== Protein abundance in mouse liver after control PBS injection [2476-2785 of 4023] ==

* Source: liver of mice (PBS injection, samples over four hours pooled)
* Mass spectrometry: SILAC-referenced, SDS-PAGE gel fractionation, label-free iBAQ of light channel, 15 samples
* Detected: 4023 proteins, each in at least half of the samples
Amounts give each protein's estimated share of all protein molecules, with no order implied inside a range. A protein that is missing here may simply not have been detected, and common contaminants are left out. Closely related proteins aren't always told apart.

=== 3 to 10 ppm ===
* Aak1, AP2-associated protein kinase 1
* Abca8b, ABC-type organic anion transporter ABCA8B
* Abcb10, ATP-binding cassette sub-family B member 10, mitochondrial
* Ablim1, Actin-binding LIM protein 1
* Acacb, Acetyl-CoA carboxylase 2
* Acot3, Acyl-coenzyme A thioesterase 3
* Ada, Adenosine deaminase
* Adck5, Uncharacterized aarF domain-containing protein kinase 5
* Adpgk, ADP-dependent glucokinase
* Adprs, ADP-ribosylhydrolase ARH3
* Afdn, Afadin
* Afg3l1, Mitochondrial inner membrane m-AAA protease component AFG3L1
* Aga, N(4)-(beta-N-acetylglucosaminyl)-L-asparaginase
* Agfg1, Arf-GAP domain and FG repeat-containing protein 1
* Ahcyl2, Putative adenosylhomocysteinase 3
* Ahnak, AHNAK nucleoprotein
* Akap13, A-kinase anchor protein 13
* Akap8l, A-kinase anchor protein 8-like
* Anpep, Aminopeptidase N
* Aox1, Aldehyde oxidase 1
* Aox2, Aldehyde oxidase 2
* Ap2s1, AP-2 complex subunit sigma
* Arfip1, Arfaptin-1
* Arhgef12, Rho guanine nucleotide exchange factor 12
* Aspscr1, Tether containing UBX domain for GLUT4
* Atp1a4, Sodium/potassium-transporting ATPase subunit alpha-4
* Atp2b1, Plasma membrane calcium-transporting ATPase 1
* Atp5me, ATP synthase F(0) complex subunit e, mitochondrial
* Bag1, BAG family molecular chaperone regulator 1
* Bag6, Large proline-rich protein BAG6
* Bco2, Carotenoid-cleaving dioxygenase, mitochondrial
* Brap, BRCA1-associated protein
* C2cd2l, Phospholipid transfer protein C2CD2L
* C4bpa, C4b-binding protein
* Cadm1, Cell adhesion molecule 1
* Ccdc43, Coiled-coil domain-containing protein 43
* Ccdc93, Coiled-coil domain-containing protein 93
* Cdkn2aip, CDKN2A-interacting protein
* Cemip2, Cell surface hyaluronidase
* Cfhr4, Complement factor H-related 4
* Chac2, Putative glutathione-specific gamma-glutamylcyclotransferase 2
* Chchd6, MICOS complex subunit Mic25
* Cherp, Calcium homeostasis endoplasmic reticulum protein
* Chmp5, Charged multivesicular body protein 5
* Chtop, Chromatin target of PRMT1 protein
* Ciao1, Probable cytosolic iron-sulfur protein assembly protein CIAO1
* Ciapin1, Anamorsin
* Clcc1, Chloride channel CLIC-like protein 1
* Cntln, Centlein
* Col18a1, Collagen alpha-1(XVIII) chain
* Commd10, COMM domain-containing protein 10
* Commd3, COMM domain-containing protein 3
* Cpsf3, Cleavage and polyadenylation specificity factor subunit 3
* Cpsf7, Cleavage and polyadenylation specificity factor subunit 7
* Crp, C-reactive protein
* Cryzl1, Quinone oxidoreductase-like protein 1
* Csnk2a2, Casein kinase II subunit alpha'
* Csrp2, Cysteine and glycine-rich protein 2
* Ctbp1, C-terminal-binding protein 1
* Ctnnbl1, Beta-catenin-like protein 1
* Cwf19l1, CWF19-like protein 1
* Cyb5r1, NADH-cytochrome b5 reductase 1
* Cygb, Cytoglobin
* Cyp4b1, Cytochrome P450 4B1
* Daam1, Disheveled-associated activator of morphogenesis 1
* Ddx18, ATP-dependent RNA helicase DDX18
* Dhodh, Dihydroorotate dehydrogenase (quinone), mitochondrial
* Dhx9, ATP-dependent RNA helicase A
* Diaph1, Protein diaphanous homolog 1
* Dmac2l, ATP synthase subunit s, mitochondrial
* Dnajb1, DnaJ homolog subfamily B member 1
* Dnajb9, DnaJ homolog subfamily B member 9
* Dnajc1, DnaJ homolog subfamily C member 1
* Dnajc13, DnaJ heat shock protein family (Hsp40) member C13
* Dpp9, Dipeptidyl peptidase 9
* Ei24, Etoposide-induced protein 2.4
* Epb42, Protein 4.2
* Erlin1, Erlin-1
* Errfi1, ERBB receptor feedback inhibitor 1
* Esyt2, Extended synaptotagmin-2
* Exoc2, Exocyst complex component 2
* Exoc7, Exocyst complex component 7
* Exosc2, Exosome complex component RRP4
* Fads1, Acyl-CoA (8-3)-desaturase
* Fads6, Fatty acid desaturase 6
* Fam162a, Protein FAM162A
* Fcsk, L-fucose kinase
* Fgf1, Fibroblast growth factor 1
* Fmo4, Dimethylaniline monooxygenase [N-oxide-forming] 4
* Fnta, Protein farnesyltransferase/geranylgeranyltransferase type-1 subunit alpha
* G6pdx, Glucose-6-phosphate 1-dehydrogenase X
* Gaa, Lysosomal alpha-glucosidase
* Galns, N-acetylgalactosamine-6-sulfatase
* Gapvd1, GTPase-activating protein and VPS9 domain-containing protein 1
* Gatb, Glutamyl-tRNA(Gln) amidotransferase subunit B, mitochondrial
* Gbf1, Golgi-specific brefeldin A-resistance guanine nucleotide exchange factor 1
* Gbp2, Guanylate-binding protein 2
* Gbp7, Guanylate-binding protein 7
* Gfer, FAD-linked sulfhydryl oxidase ALR
* Gfm2, Ribosome-releasing factor 2, mitochondrial
* Gfpt1, Glutamine--fructose-6-phosphate aminotransferase [isomerizing] 1
* Gid8, Glucose-induced degradation protein 8 homolog
* Glg1, Golgi apparatus protein 1
* Gls, Glutaminase kidney isoform, mitochondrial
* Glt1d1, Glycosyltransferase 1 domain-containing protein 1
* Glyr1, Cytokine-like nuclear factor N-PAC
* Gm4950, Proteasome subunit beta type
* Gmpr2, GMP reductase 2
* Gnaq, Guanine nucleotide-binding protein G(q) subunit alpha
* Gns, N-acetylglucosamine-6-sulfatase
* Golga2, Golgin subfamily A member 2
* Golga3, Golgin subfamily A member 3
* Golgb1, Golgin B1
* Gopc, Golgi-associated PDZ and coiled-coil motif-containing protein
* Gprin3, G protein-regulated inducer of neurite outgrowth 3
* Gstp3, Glutathione S-transferase
* Hdgfl2, Hepatoma-derived growth factor-related protein 2
* Heatr3, HEAT repeat-containing protein 3
* Hectd3, E3 ubiquitin-protein ligase HECTD3
* Hfm1, Probable ATP-dependent DNA helicase HFM1
* Hk2, Hexokinase-2
* Hmgb3, High mobility group protein B3
* Hnf4a, Hepatocyte nuclear factor 4-alpha
* Hook3, Protein Hook homolog 3
* Hpcal1, Hippocalcin-like protein 1
* Hspa1l, Heat shock 70 kDa protein 1-like
* Igfbp2, Insulin-like growth factor-binding protein 2
* Iigp1c, Interferon inducible GTPase 1C
* Ilf3, Interleukin enhancer-binding factor 3
* Ipo4, Importin-4
* Ivns1abp, Influenza virus NS1A-binding protein homolog
* Kank2, KN motif and ankyrin repeat domain-containing protein 2
* Kdsr, 3-ketodihydrosphingosine reductase
* Lamc1, Laminin subunit gamma-1
* Lancl2, LanC-like protein 2
* Larp4b, La-related protein 4B
* Lars2, Probable leucine--tRNA ligase, mitochondrial
* Lcmt1, Leucine carboxyl methyltransferase 1
* Lgals8, Galectin-8
* Lgalsl, Galectin-related protein
* Lias, Lipoyl synthase, mitochondrial
* Lims1, LIM and senescent cell antigen-like-containing domain protein 1
* Lnpk, Endoplasmic reticulum junction formation protein lunapark
* Lpgat1, Acyl-CoA:lysophosphatidylglycerol acyltransferase 1
* Lrrc57, Leucine-rich repeat-containing protein 57
* Lsm14a, Protein LSM14 homolog A
* Map3k4, Mitogen-activated protein kinase kinase kinase 4
* Mapk9, Mitogen-activated protein kinase 9
* Mipep, Mitochondrial intermediate peptidase
* Mob2, MOB kinase activator 2
* Mospd2, Motile sperm domain-containing protein 2
* Mpc1, Mitochondrial pyruvate carrier 1
* Mpc2, Mitochondrial pyruvate carrier 2
* Mrto4, mRNA turnover protein 4 homolog
* Mtch1, Mitochondrial carrier homolog 1
* Mtif3, Translation initiation factor IF-3, mitochondrial
* Mtnd4, NADH-ubiquinone oxidoreductase chain 4
* Mtrex, Exosome RNA helicase MTR4
* Mtus1, Microtubule-associated tumor suppressor 1 homolog
* Myh1, Myosin-1
* Mylk, Myosin light chain kinase, smooth muscle
* Nadk, NAD kinase
* Nars2, Asparaginyl-tRNA synthetase
* Nasp, Nuclear autoantigenic sperm protein
* Nat10, RNA cytidine acetyltransferase
* Nat8, N-acetyltransferase 8
* Nat8f5, Probable N-acetyltransferase family 8 member 5
* Ncbp1, Nuclear cap-binding protein subunit 1
* Nck1, SH2/SH3 adapter protein Nck1
* Ncoa5, Nuclear receptor coactivator 5
* Ndrg1, Protein NDRG1
* Ndufa2, NADH dehydrogenase [ubiquinone] 1 alpha subcomplex subunit 2
* Necap1, Adaptin ear-binding coat-associated protein 1
* Nfia, Nuclear factor 1 A-type
* Ngly1, Peptide-N(4)-(N-acetyl-beta-glucosaminyl)asparagine amidase
* Niban1, Protein Niban 1
* Nlrx1, NLR family member X1
* Nop16, Nucleolar protein 16
* Npc1, NPC intracellular cholesterol transporter 1
* Nt5e, 5'-nucleotidase
* Numbl, Numb-like protein
* Nup98, Nuclear pore complex protein Nup98-Nup96
* Oxr1, Oxidation resistance protein 1
* P01757, Ig heavy chain V region J558
* P2rx4, P2X purinoceptor 4
* Parl, Presenilin-associated rhomboid-like protein, mitochondrial
* Parn, Poly(A)-specific ribonuclease PARN
* Pcmtd1, Protein-L-isoaspartate O-methyltransferase domain-containing protein 1
* Pcnp, PEST proteolytic signal-containing nuclear protein
* Pdcd10, Programmed cell death protein 10
* Pkn1, Serine/threonine-protein kinase N1
* Plrg1, Pleiotropic regulator 1
* Pmvk, Phosphomevalonate kinase
* Pnkp, Bifunctional polynucleotide phosphatase/kinase
* Pnn, Pinin
* Polr2g, DNA-directed RNA polymerase II subunit RPB7
* Ppic, Peptidyl-prolyl cis-trans isomerase C
* Ppie, Peptidyl-prolyl cis-trans isomerase E
* Ppp1cc, Serine/threonine-protein phosphatase PP1-gamma catalytic subunit
* Ppp2r5e, Serine/threonine-protein phosphatase 2A 56 kDa regulatory subunit epsilon isoform
* Ppp3ca, Protein phosphatase 3 catalytic subunit alpha
* Ppp6r1, Serine/threonine-protein phosphatase 6 regulatory subunit 1
* Prkaa2, 5'-AMP-activated protein kinase catalytic subunit alpha-2
* Prlr, Prolactin receptor
* Psip1, PC4 and SFRS1-interacting protein
* Pspc1, Paraspeckle component 1
* Ptprd, Receptor-type tyrosine-protein phosphatase delta
* Pttg1ip, Pituitary tumor-transforming gene 1 protein-interacting protein
* Pygm, Glycogen phosphorylase, muscle form
* Pym1, Partner of Y14 and mago
* Rab17, Ras-related protein Rab-17
* Rac2, Ras-related C3 botulinum toxin substrate 2
* Rad23a, UV excision repair protein RAD23 homolog A
* Rae1, mRNA export factor
* Ralgapb, Ral GTPase-activating protein subunit beta
* Ranbp2, E3 SUMO-protein ligase RanBP2
* Rap2a, Ras-related protein Rap-2a
* Rbbp7, Histone-binding protein RBBP7
* Rcn2, Reticulocalbin-2
* Rimoc1, RAB7A-interacting MON1-CCZ1 complex subunit 1
* Rnf14, E3 ubiquitin-protein ligase RNF14
* Rps14, Small ribosomal subunit protein uS11
* Rps15, Small ribosomal subunit protein uS19
* Rps20, Small ribosomal subunit protein uS10
* Rps21, Small ribosomal subunit protein eS21
* Rps6ka3, Ribosomal protein S6 kinase alpha-3
* Sart3, Spliceosome associated factor 3, U4/U6 recycling protein
* Saysd1, SAYSvFN domain-containing protein 1
* Sc5d, Lathosterol oxidase
* Sdr42e1, Short-chain dehydrogenase/reductase family 42E member 1
* Sec16a, Protein transport protein Sec16A
* Serpind1, Heparin cofactor 2
* Sgk2, Serine/threonine-protein kinase Sgk2
* Sil1, Nucleotide exchange factor SIL1
* Sirt2, NAD-dependent protein deacetylase sirtuin-2
* Slc16a7, Monocarboxylate transporter 2
* Slc25a44, Solute carrier family 25 member 44
* Slc25a51, Mitochondrial nicotinamide adenine dinucleotide transporter SLC25A51
* Slc29a1, Equilibrative nucleoside transporter 1
* Slc33a1, Acetyl-coenzyme A transporter 1
* Slc3a2, Amino acid transporter heavy chain SLC3A2
* Slc66a2, Solute carrier family 66 member 2
* Slk, STE20-like serine/threonine-protein kinase
* Sltm, SAFB-like transcription modulator
* Smarca5, SWI/SNF-related matrix-associated actin-dependent regulator of chromatin subfamily A member 5
* Smarcc2, SWI/SNF complex subunit SMARCC2
* Smyd5, Protein-lysine N-trimethyltransferase SMYD5
* Snap47, Synaptosomal-associated protein 47
* Snx27, Sorting nexin-27
* Sorbs3, Vinexin
* Spta1, Spectrin alpha chain, erythrocytic 1
* Srrm1, Serine/arginine repetitive matrix protein 1
* Stag2, Cohesin subunit SA-2
* Steep1, STING ER exit protein
* Stx18, Syntaxin-18
* Stx6, Syntaxin-6
* Sult5a1, Sulfotransferase
* Sumf2, Inactive C-alpha-formylglycine-generating enzyme 2
* Supt5h, Transcription elongation factor SPT5
* Tars2, Threonine--tRNA ligase, mitochondrial
* Tbc1d8b, TBC1 domain family member 8B
* Thumpd1, THUMP domain-containing protein 1
* Thyn1, Thymocyte nuclear protein 1
* Timm22, Mitochondrial import inner membrane translocase subunit Tim22
* Timmdc1, Complex I assembly factor TIMMDC1, mitochondrial
* Tjp3, Tight junction protein ZO-3
* Tlcd2, TLC domain-containing protein 2
* Tlcd4, TLC domain-containing protein 4
* Tln2, Talin-2
* Tm9sf4, Transmembrane 9 superfamily member 4
* Tmem208, Transmembrane protein 208
* Tmx3, Protein disulfide-isomerase TMX3
* Tnnc2, Troponin C, skeletal muscle
* Tor1aip1, Torsin-1A-interacting protein 1
* Trabd, TraB domain-containing protein
* Trappc11, Trafficking protein particle complex subunit 11
* Trappc12, Trafficking protein particle complex subunit 12
* Trappc4, Trafficking protein particle complex subunit 4
* Trim12c, Tripartite motif-containing 12C
* Trim14, Tripartite motif-containing protein 14
* Tsr2, Pre-rRNA-processing protein TSR2 homolog
* Ubap2l, Ubiquitin-associated protein 2-like
* Ube2r2, Ubiquitin-conjugating enzyme E2 R2
* Ublcp1, Ubiquitin-like domain-containing CTD phosphatase 1
* Ubr4, E3 ubiquitin-protein ligase UBR4
* Ubtf, Nucleolar transcription factor 1
* Ufm1, Ubiquitin-fold modifier 1
* Uqcrb, Cytochrome b-c1 complex subunit 7
* Use1, Vesicle transport protein USE1
* Usp39, Ubiquitin carboxyl-terminal hydrolase 39
* Usp47, Ubiquitin carboxyl-terminal hydrolase 47
* Vars2, Valine--tRNA ligase, mitochondrial
* Vps13c, Intermembrane lipid transfer protein VPS13C
* Vps35l, VPS35 endosomal protein-sorting factor-like
* Vps45, Vacuolar protein sorting-associated protein 45
* Vta1, Vacuolar protein sorting-associated protein VTA1 homolog
* Washc1, WASH complex subunit 1
* Washc4, WASH complex subunit 4
* Washc5, WASH complex subunit 5
* Wbp11, WW domain-binding protein 11
* Wdr11, WD repeat-containing protein 11
* Wdr5, WD repeat-containing protein 5
* Xpot, Exportin-T
* Xrcc5, X-ray repair cross-complementing protein 5
* Yif1b, Protein YIF1B
* Ythdf1, YTH domain-containing family protein 1
* Zbtb20, Zinc finger and BTB domain-containing protein 20
* Zfr, Zinc finger RNA-binding protein
* Znfx1, NFX1-type zinc finger-containing protein 1
* Zw10, Centromere/kinetochore protein zw10 homolog